Title: Tbcd – Tubulin-specific chaperone D in Drosophila melanogaster [Q9VQ78]

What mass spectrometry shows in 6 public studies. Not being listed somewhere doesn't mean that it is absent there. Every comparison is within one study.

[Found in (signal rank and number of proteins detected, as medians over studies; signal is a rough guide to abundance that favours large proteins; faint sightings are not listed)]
- S2R+ cells: no. 110 of 4200 (1 study)
- testis: no. 1100 of 5700 (1 study)
- head: no. 3000 of 5800 (2 studies, 2400 to 3500)
- prepupa: no. 4300 of 6900 (1 study)

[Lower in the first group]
- P. entomophila infection (16 h) vs uninfected — dissected guts of adult female Drosophila melanogaster — 1.8x (n=5)
- Fl(2)d knockdown vs lacZ control knockdown — Drosophila S2R+ cells — 1.6x (n=4)